# Glycosyl transferase (PP_3135) in Pseudomonas putida

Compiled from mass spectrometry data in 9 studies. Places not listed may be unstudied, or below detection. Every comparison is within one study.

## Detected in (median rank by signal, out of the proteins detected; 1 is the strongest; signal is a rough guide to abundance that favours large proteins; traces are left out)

cultured cells: #970 of 2100 (8 studies, middle half 840 to 1200)

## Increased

engineered Pseudomonas putida KT2440 strain 2162 cells; fleQ deletion vs parent strain: 3× (n=4)
Pseudomonas putida KT2440 wild-type strain cultures; acetate vs glucose as carbon source: 15× (n=3)
Pseudomonas putida KT2440 wild-type cells carrying plasmid pTE518; 0.5 g/L isoprenol vs glucose: 1.9× (n=2)
Pseudomonas putida KT2440 wild-type cells carrying plasmid pTE518; 1 g/L isoprenol vs glucose: 2.2× (n=2)
Pseudomonas putida KT2440 wild-type cells carrying plasmid pTE518; 2 g/L isoprenol vs glucose: 1.9× (n=2)
Pseudomonas putida KT2440 CRISPRi strains engineered for isoprenol production; CRISPRi PP_0812+PP_0813 vs control strain: 1.6× (n=3)
Pseudomonas putida KT2440 CRISPRi strains engineered for isoprenol production; CRISPRi PP_0813+PP_0814+PP_0815 vs control strain: 1.8× (n=3)

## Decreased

Pseudomonas putida KT2440 strain HGL0496 cultured in M9 glucose medium; isoprenol vs no isoprenol: 4.3× (n=3)
Pseudomonas putida KT2440 strain HGL0500 cultured in M9 glucose medium; isoprenol vs no isoprenol: quantified only in 0500 no isoprenol (n=3)
Pseudomonas putida KT2440 strain HGL0640 cultured in M9 glucose medium; isoprenol vs no isoprenol: quantified only in 0640 no isoprenol (n=3)
Pseudomonas putida KT2440 engineered strain 2595; 48 h vs 8 h in tubes: 3× (n=3)